== Protein content of formalin-fixed paraffin-embedded advanced melanoma tissue from human patients (rows 1–271 of 2718) ==

Archived formalin-fixed, paraffin-embedded tumour samples from patients with advanced melanoma were deparaffinized, extracted and analysed by label-free mass spectrometry. All patients went on to receive anti-PD-1 antibodies, which block the PD-1 checkpoint receptor on T cells to release anti-tumour immune responses. Responders and non-responders are combined here to describe what the tissue contains overall.

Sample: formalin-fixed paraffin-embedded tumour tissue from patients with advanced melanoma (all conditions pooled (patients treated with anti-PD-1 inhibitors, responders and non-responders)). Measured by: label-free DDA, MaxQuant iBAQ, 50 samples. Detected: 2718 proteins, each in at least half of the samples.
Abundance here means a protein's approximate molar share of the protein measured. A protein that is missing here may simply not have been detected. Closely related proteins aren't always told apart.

* H2BC4/H2BC15/H2BC9/… – Histone H2B type 1-C/E/F/G/I [P62807] [8.8%]
* H2AC20/H2AC18 – Histone H2A type 2-C [Q16777] [7.6%]
* H3C15/H3-3A/H3C1/… – Histone H3.2 [Q71DI3] [6.3%]
* H4C1 – Histone H4 [P62805] [6.2%]
* HBA1 – Hemoglobin subunit alpha [P69905] [5.9%]
* VIM – Vimentin [P08670] [4.4%]
* ACTG1 – Actin, cytoplasmic 2 [P63261] [3.2%]
* TMSB4X – Thymosin beta-4 [P62328] [2.4%]
* HBB – Hemoglobin subunit beta [P68871] [1.3%]
* TMSB10 – Thymosin beta-10 [P63313] [1.2%]
* H1-4 – Histone H1.4 [P10412] [1%]
* RPS27A/UBA52/UBB/… – Ubiquitin-ribosomal protein eS31 fusion protein [P62979] [0.93%]
* PPIA – Peptidyl-prolyl cis-trans isomerase A [P62937] [0.82%]
* RPS28 – Small ribosomal subunit protein eS28 [P62857] [0.57%]
* RPS14 – Small ribosomal subunit protein uS11 [P62263] [0.46%]
* COL1A1 – Collagen alpha-1(I) chain [P02452] [0.46%]
* HSPB1 – Heat shock protein beta-1 [P04792] [0.45%]
* LMNA – Prelamin-A/C [P02545] [0.44%]
* ANXA5 – Annexin A5 [P08758] [0.39%]
* CFL1 – Cofilin-1 [P23528] [0.39%]
* RPL13 – Large ribosomal subunit protein eL13 [P26373] [0.39%]
* TUBB – Tubulin beta chain [P07437] [0.39%]
* RPL29 – Large ribosomal subunit protein eL29 [P47914] [0.38%]
* LGALS7 – Galectin-7 [P47929] [0.37%]
* HNRNPA2B1 – Heterogeneous nuclear ribonucleoproteins A2/B1 [P22626] [0.37%]
* PKM – Pyruvate kinase PKM [P14618] [0.36%]
* TUBA1A/TUBA1B/TUBA1C – Tubulin alpha-1A chain [Q71U36] [0.35%]
* H2AZ2/H2AZ1 – Histone H2A.V [Q71UI9] [0.34%]
* GAPDH – Glyceraldehyde-3-phosphate dehydrogenase [P04406] [0.31%]
* ALB – Albumin [P02768] [0.29%]
* ERH – Enhancer of rudimentary homolog [P84090] [0.29%]
* RPL39P5/RPL39 – Putative ribosomal protein eL39-like 5 [Q59GN2] [0.28%]
* RPS20 – Small ribosomal subunit protein uS10 [P60866] [0.28%]
* ANXA2/ANXA2P2 – Annexin A2 [P07355] [0.28%]
* S100A6 – Protein S100-A6 [P06703] [0.27%]
* RPL8 – Large ribosomal subunit protein uL2 [P62917] [0.27%]
* H2BC21/H2BC3/H2BC17 – Histone H2B type 2-E [Q16778] [0.26%]
* ANXA1 – Annexin A1 [P04083] [0.26%]
* APCS – Serum amyloid P-component [P02743] [0.25%]
* COL6A3 – Collagen alpha-3(VI) chain [P12111] [0.25%]
* CSTB – Cystatin-B [P04080] [0.24%]
* ENO1 – Alpha-enolase [P06733] [0.24%]
* HSPE1 – 10 kDa heat shock protein, mitochondrial [P61604] [0.23%]
* IGHG1 – Immunoglobulin heavy constant gamma 1 [P01857] [0.23%]
* H1-2 – Histone H1.2 [P16403] [0.23%]
* TKT – Transketolase [P29401] [0.23%]
* GSN – Gelsolin [P06396] [0.23%]
* APOA1 – Apolipoprotein A-I [P02647] [0.23%]
* H1-5 – Histone H1.5 [P16401] [0.23%]
* SUMO2 – Small ubiquitin-related modifier 2 [P61956] [0.22%]
* FGB – Fibrinogen beta chain [P02675] [0.22%]
* HNRNPK – Heterogeneous nuclear ribonucleoprotein K [P61978] [0.22%]
* LGALS3 – Galectin-3 [P17931] [0.21%]
* PDIA3 – Protein disulfide-isomerase A3 [P30101] [0.21%]
* ATP5F1A – ATP synthase F(1) complex subunit alpha, mitochondrial [P25705] [0.2%]
* ALDOA – Fructose-bisphosphate aldolase A [P04075] [0.2%]
* HNRNPA1/HNRNPA1L2 – Heterogeneous nuclear ribonucleoprotein A1 [P09651] [0.2%]
* ATP5F1B – ATP synthase F(1) complex subunit beta, mitochondrial [P06576] [0.2%]
* RPL35 – Large ribosomal subunit protein uL29 [P42766] [0.2%]
* IGHA1 – Immunoglobulin heavy constant alpha 1 [P01876] [0.2%]
* TBCA – Tubulin-specific chaperone A [O75347] [0.2%]
* TTR – Transthyretin [P02766] [0.19%]
* COL1A2 – Collagen alpha-2(I) chain [P08123] [0.19%]
* HSPA8 – Heat shock cognate 71 kDa protein [P11142] [0.18%]
* PRDX1 – Peroxiredoxin-1 [Q06830] [0.18%]
* PIH1D1 – PIH1 domain-containing protein 1 [Q9NWS0] [0.18%]
* PEBP1 – Phosphatidylethanolamine-binding protein 1 [P30086] [0.18%]
* DBI – Acyl-CoA-binding protein [P07108] [0.18%]
* SH3BGRL3 – SH3 domain-binding glutamic acid-rich-like protein 3 [Q9H299] [0.18%]
* IGKC – Immunoglobulin kappa constant [P01834] [0.18%]
* PFN1 – Profilin-1 [P07737] [0.18%]
* MSN – Moesin [P26038] [0.18%]
* CSE1L – Exportin-2 [P55060] [0.17%]
* IGKV3-15 – Immunoglobulin kappa variable 3-15 [P01624] [0.17%]
* CALM3/CALM2/CALM1 – Calmodulin-3 [P0DP25] [0.17%]
* EIF3C/EIF3CL – Eukaryotic translation initiation factor 3 subunit C [Q99613] [0.17%]
* EEF1A1/EEF1A1P5 – Elongation factor 1-alpha 1 [P68104] [0.17%]
* HMGA1 – High mobility group protein HMG-I/HMG-Y [P17096] [0.16%]
* RPL6 – Large ribosomal subunit protein eL6 [Q02878] [0.16%]
* RPL18 – Large ribosomal subunit protein eL18 [Q07020] [0.15%]
* RPL26 – Large ribosomal subunit protein uL24 [P61254] [0.15%]
* SFPQ – Splicing factor, proline- and glutamine-rich [P23246] [0.15%]
* KRT1 – Keratin, type II cytoskeletal 1 [P04264] [0.15%]
* RPSA – Small ribosomal subunit protein uS2 [P08865] [0.15%]
* HNRNPM – Heterogeneous nuclear ribonucleoprotein M [P52272] [0.15%]
* RPS19 – Small ribosomal subunit protein eS19 [P39019] [0.15%]
* POSTN – Periostin [Q15063] [0.15%]
* TPM2 – Tropomyosin beta chain [P07951] [0.15%]
* VAT1 – Synaptic vesicle membrane protein VAT-1 homolog [Q99536] [0.15%]
* RPS13 – Small ribosomal subunit protein uS15 [P62277] [0.14%]
* IGLC2/IGLC6/IGLC7 – Immunoglobulin lambda constant 2 [P0DOY2] [0.14%]
* KRT6C – Keratin, type II cytoskeletal 6C [P48668] [0.14%]
* HNRNPA3 – Heterogeneous nuclear ribonucleoprotein A3 [P51991] [0.14%]
* RPS11 – Small ribosomal subunit protein uS17 [P62280] [0.14%]
* RPL31 – Large ribosomal subunit protein eL31 [P62899] [0.14%]
* HSPA5 – Endoplasmic reticulum chaperone BiP [P11021] [0.14%]
* NONO – Non-POU domain-containing octamer-binding protein [Q15233] [0.14%]
* RBM3 – RNA-binding protein 3 [P98179] [0.14%]
* RPS18 – Small ribosomal subunit protein uS13 [P62269] [0.14%]
* PARK7 – Parkinson disease protein 7 [Q99497] [0.14%]
* LUM – Lumican [P51884] [0.13%]
* RPS8 – Small ribosomal subunit protein eS8 [P62241] [0.13%]
* ACTC1 – Actin, alpha cardiac muscle 1 [P68032] [0.13%]
* DCN – Decorin [P07585] [0.13%]
* PGK1 – Phosphoglycerate kinase 1 [P00558] [0.13%]
* RPS21 – Small ribosomal subunit protein eS21 [P63220] [0.13%]
* H1-0 – Histone H1.0 [P07305] [0.12%]
* TPM4 – Tropomyosin alpha-4 chain [P67936] [0.12%]
* FABP5 – Fatty acid-binding protein 5 [Q01469] [0.12%]
* YWHAZ – 14-3-3 protein zeta/delta [P63104] [0.12%]
* MYL6 – Myosin light polypeptide 6 [P60660] [0.12%]
* RPS29 – Small ribosomal subunit protein uS14 [P62273] [0.12%]
* TPI1 – Triosephosphate isomerase [P60174] [0.12%]
* PGAM1 – Phosphoglycerate mutase 1 [P18669] [0.12%]
* FGA – Fibrinogen alpha chain [P02671] [0.12%]
* RPL32 – Large ribosomal subunit protein eL32 [P62910] [0.12%]
* FTL – Ferritin light chain [P02792] [0.11%]
* FLNA – Filamin-A [P21333] [0.11%]
* FKBP1A – Peptidyl-prolyl cis-trans isomerase FKBP1A [P62942] [0.11%]
* COL6A1 – Collagen alpha-1(VI) chain [P12109] [0.11%]
* RPS4X – Small ribosomal subunit protein eS4, X isoform [P62701] [0.11%]
* MYH9 – Myosin-9 [P35579] [0.11%]
* RPL24 – Large ribosomal subunit protein eL24 [P83731] [0.11%]
* RPS16 – Small ribosomal subunit protein uS9 [P62249] [0.11%]
* PTMA – Prothymosin alpha [P06454] [0.1%]
* RPL36 – Large ribosomal subunit protein eL36 [Q9Y3U8] [0.1%]
* HNRNPF – Heterogeneous nuclear ribonucleoprotein F [P52597] [0.1%]
* KHDRBS1 – KH domain-containing, RNA-binding, signal transduction-associated protein 1 [Q07666] [0.1%]
* CTSG – Cathepsin G [P08311] [0.1%]
* SFN – 14-3-3 protein sigma [P31947] [0.1%]
* TAGLN2 – Transgelin-2 [P37802] [0.099%]
* TNC – Tenascin [P24821] [0.098%]
* TYMP – Thymidine phosphorylase [P19971] [0.098%]
* RPL28 – Large ribosomal subunit protein eL28 [P46779] [0.097%]
* FAU – Ubiquitin-like FUBI-ribosomal protein eS30 fusion protein [P62861] [0.097%]
* RPL38 – Large ribosomal subunit protein eL38 [P63173] [0.097%]
* ARHGDIA – Rho GDP-dissociation inhibitor 1 [P52565] [0.096%]
* RPS6 – Small ribosomal subunit protein eS6 [P62753] [0.095%]
* DENND4C – DENN domain-containing protein 4C [Q5VZ89] [0.095%]
* VTN – Vitronectin [P04004] [0.095%]
* SH3BGRL – Adapter SH3BGRL [O75368] [0.095%]
* RPL19 – Large ribosomal subunit protein eL19 [P84098] [0.094%]
* RPL7 – Large ribosomal subunit protein uL30 [P18124] [0.093%]
* PMEL – Melanocyte protein PMEL [P40967] [0.092%]
* IGKV3-20 – Immunoglobulin kappa variable 3-20 [P01619] [0.092%]
* ALYREF – THO complex subunit 4 [Q86V81] [0.092%]
* CALD1 – Caldesmon [Q05682] [0.092%]
* TUBB4B – Tubulin beta-4B chain [P68371] [0.091%]
* HSP90AB1 – Heat shock protein HSP 90-beta [P08238] [0.091%]
* NEDD8 – Ubiquitin-like protein NEDD8 [Q15843] [0.091%]
* CORO1A – Coronin-1A [P31146] [0.09%]
* RPL7A – Large ribosomal subunit protein eL8 [P62424] [0.09%]
* RPLP2 – Large ribosomal subunit protein P2 [P05387] [0.09%]
* RPS17 – Small ribosomal subunit protein eS17 [P08708] [0.089%]
* FUS – RNA-binding protein FUS [P35637] [0.089%]
* YBX1 – Y-box-binding protein 1 [P67809] [0.089%]
* HNRNPC – Heterogeneous nuclear ribonucleoproteins C1/C2 [P07910] [0.089%]
* SUB1 – Activated RNA polymerase II transcriptional coactivator p15 [P53999] [0.088%]
* CAPG – Macrophage-capping protein [P40121] [0.087%]
* SRSF2 – Serine/arginine-rich splicing factor 2 [Q01130] [0.087%]
* GANAB – Neutral alpha-glucosidase AB [Q14697] [0.086%]
* LASP1 – LIM and SH3 domain protein 1 [Q14847] [0.086%]
* RPL21 – Large ribosomal subunit protein eL21 [P46778] [0.086%]
* COL6A2 – Collagen alpha-2(VI) chain [P12110] [0.085%]
* RPL23A – Large ribosomal subunit protein uL23 [P62750] [0.084%]
* HINT1 – Adenosine 5'-monophosphoramidase HINT1 [P49773] [0.084%]
* RAN – GTP-binding nuclear protein Ran [P62826] [0.083%]
* YWHAE – 14-3-3 protein epsilon [P62258] [0.083%]
* S100A10 – Protein S100-A10 [P60903] [0.082%]
* RPS9 – Small ribosomal subunit protein uS4 [P46781] [0.082%]
* EIF4A1 – Eukaryotic initiation factor 4A-I [P60842] [0.081%]
* STMN1 – Stathmin [P16949] [0.08%]
* RPL4 – Large ribosomal subunit protein uL4 [P36578] [0.08%]
* TPM3 – Tropomyosin alpha-3 chain [P06753] [0.079%]
* NCL – Nucleolin [P19338] [0.079%]
* RPL27A – Large ribosomal subunit protein uL15 [P46776] [0.079%]
* LSM3 – U6 snRNA-associated Sm-like protein LSm3 [P62310] [0.078%]
* CAP1 – Adenylyl cyclase-associated protein 1 [Q01518] [0.077%]
* LDHA – L-lactate dehydrogenase A chain [P00338] [0.077%]
* CLTA – Clathrin light chain A [P09496] [0.077%]
* RPL34 – Large ribosomal subunit protein eL34 [P49207] [0.076%]
* EIF1/EIF1B – Eukaryotic translation initiation factor 1 [P41567] [0.076%]
* HLA-A – HLA class I histocompatibility antigen, A alpha chain [P04439] [0.075%]
* CRYAB – Alpha-crystallin B chain [P02511] [0.075%]
* RPL35A – Large ribosomal subunit protein eL33 [P18077] [0.075%]
* CBX3 – Chromobox protein homolog 3 [Q13185] [0.074%]
* EEF1D – Elongation factor 1-delta [P29692] [0.074%]
* HNRNPU – Heterogeneous nuclear ribonucleoprotein U [Q00839] [0.073%]
* DPYSL2 – Dihydropyrimidinase-related protein 2 [Q16555] [0.073%]
* COX6C – Cytochrome c oxidase subunit 6C [P09669] [0.073%]
* RPS25 – Small ribosomal subunit protein eS25 [P62851] [0.073%]
* APOE – Apolipoprotein E [P02649] [0.072%]
* RPS10 – Small ribosomal subunit protein eS10 [P46783] [0.072%]
* S100B – Protein S100-B [P04271] [0.072%]
* RPL5 – Large ribosomal subunit protein uL18 [P46777] [0.072%]
* KRT10 – Keratin, type I cytoskeletal 10 [P13645] [0.07%]
* TXN – Thioredoxin [P10599] [0.07%]
* RPS7 – Small ribosomal subunit protein eS7 [P62081] [0.07%]
* RBMX – RNA-binding motif protein, X chromosome [P38159] [0.07%]
* HSP90B1 – Endoplasmin [P14625] [0.07%]
* CALU – Calumenin [O43852] [0.069%]
* UFM1 – Ubiquitin-fold modifier 1 [P61960] [0.069%]
* KHSRP – Far upstream element-binding protein 2 [Q92945] [0.068%]
* TAGLN – Transgelin [Q01995] [0.067%]
* CTSB – Cathepsin B [P07858] [0.067%]
* NME2/NME2P1 – Nucleoside diphosphate kinase B [P22392] [0.067%]
* LDHB – L-lactate dehydrogenase B chain [P07195] [0.066%]
* PHB1 – Prohibitin 1 [P35232] [0.066%]
* SRSF7 – Serine/arginine-rich splicing factor 7 [Q16629] [0.066%]
* VCP – Transitional endoplasmic reticulum ATPase [P55072] [0.066%]
* HSPA1B/HSPA1A – Heat shock 70 kDa protein 1B [P0DMV9] [0.066%]
* CIRBP – Cold-inducible RNA-binding protein [Q14011] [0.065%]
* ADIRF – Adipogenesis regulatory factor [Q15847] [0.065%]
* RPL17 – Large ribosomal subunit protein uL22 [P18621] [0.065%]
* PDIA6 – Protein disulfide-isomerase A6 [Q15084] [0.064%]
* GSTP1 – Glutathione S-transferase P [P09211] [0.064%]
* PRKCSH – Glucosidase 2 subunit beta [P14314] [0.064%]
* SRSF3 – Serine/arginine-rich splicing factor 3 [P84103] [0.063%]
* COX5B – Cytochrome c oxidase subunit 5B, mitochondrial [P10606] [0.063%]
* BGN – Biglycan [P21810] [0.063%]
* YWHAB – 14-3-3 protein beta/alpha [P31946] [0.062%]
* ACTN4 – Alpha-actinin-4 [O43707] [0.062%]
* LGALS1 – Galectin-1 [P09382] [0.061%]
* EEF1G – Elongation factor 1-gamma [P26641] [0.06%]
* MDH2 – Malate dehydrogenase, mitochondrial [P40926] [0.06%]
* RPL15 – Large ribosomal subunit protein eL15 [P61313] [0.059%]
* PUS7 – Pseudouridylate synthase 7 homolog [Q96PZ0] [0.059%]
* SERPINA1 – Alpha-1-antitrypsin [P01009] [0.058%]
* PRDX2 – Peroxiredoxin-2 [P32119] [0.058%]
* HNRNPD – Heterogeneous nuclear ribonucleoprotein D0 [Q14103] [0.058%]
* PTBP1 – Polypyrimidine tract-binding protein 1 [P26599] [0.057%]
* CD44 – CD44 antigen [P16070] [0.057%]
* LMNB1 – Lamin-B1 [P20700] [0.057%]
* SSBP1 – Single-stranded DNA-binding protein, mitochondrial [Q04837] [0.057%]
* OGN – Mimecan [P20774] [0.056%]
* RPL13A/RPL13AP3 – Large ribosomal subunit protein uL13 [P40429] [0.056%]
* STX7 – Syntaxin-7 [O15400] [0.056%]
* ELAVL1 – ELAV-like protein 1 [Q15717] [0.056%]
* ENO2 – Gamma-enolase [P09104] [0.056%]
* KIF20B – Kinesin-like protein KIF20B [Q96Q89] [0.056%]
* CBR1 – Carbonyl reductase [NADPH] 1 [P16152] [0.056%]
* HSPB6 – Heat shock protein beta-6 [O14558] [0.055%]
* TMA7 – Translation machinery-associated protein 7 [Q9Y2S6] [0.055%]
* RPS12 – Small ribosomal subunit protein eS12 [P25398] [0.055%]
* FN1 – Fibronectin [P02751] [0.054%]
* RPL12 – Large ribosomal subunit protein uL11 [P30050] [0.054%]
* TRAF3IP3 – TRAF3-interacting JNK-activating modulator [Q9Y228] [0.053%]
* RPS3 – Small ribosomal subunit protein uS3 [P23396] [0.053%]
* RPL11 – Large ribosomal subunit protein uL5 [P62913] [0.053%]
* ARPC4 – Actin-related protein 2/3 complex subunit 4 [P59998] [0.053%]
* RALY – RNA-binding protein Raly [Q9UKM9] [0.053%]
* SET/SETSIP – Protein SET [Q01105] [0.053%]
* RPL14 – Large ribosomal subunit protein eL14 [P50914] [0.052%]
* APOA2 – Apolipoprotein A-II [P02652] [0.052%]
* HSPD1 – 60 kDa heat shock protein, mitochondrial [P10809] [0.051%]
* PLEC – Plectin [Q15149] [0.051%]
* ATP6V1G1 – V-type proton ATPase subunit G 1 [O75348] [0.051%]
* CAVIN1 – Caveolae-associated protein 1 [Q6NZI2] [0.05%]
* HDGF – Hepatoma-derived growth factor [P51858] [0.05%]
* ATP5PO – ATP synthase peripheral stalk subunit OSCP, mitochondrial [P48047] [0.05%]
* PABPC1 – Polyadenylate-binding protein 1 [P11940] [0.05%]
* TPD52L2 – Tumor protein D54 [O43399] [0.05%]
* H2AC21 – Histone H2A type 2-B [Q8IUE6] [0.05%]
* RPS23 – Small ribosomal subunit protein uS12 [P62266] [0.05%]
* MYL12A/MYL12B – Myosin regulatory light chain 12A [P19105] [0.049%]
* SOD3 – Extracellular superoxide dismutase [Cu-Zn] [P08294] [0.049%]
* PLIN3 – Perilipin-3 [O60664] [0.049%]
* PPIB – Peptidyl-prolyl cis-trans isomerase B [P23284] [0.049%]
* RPS27L – Ribosomal protein eS27-like [Q71UM5] [0.049%]
* HP – Haptoglobin [P00738] [0.049%]
* EEF2 – Elongation factor 2 [P13639] [0.049%]

Core histones are the most abundant proteins, as expected for nucleus-rich tumour tissue, followed by haemoglobin alpha, vimentin, actin and thymosins. Haemoglobin, albumin, apolipoprotein A-I and serum amyloid P-component show that blood and plasma are part of the material. Galectin-7 points to epidermis in some specimens, while collagens and immunoglobulin G reflect stroma and infiltrating immune cells.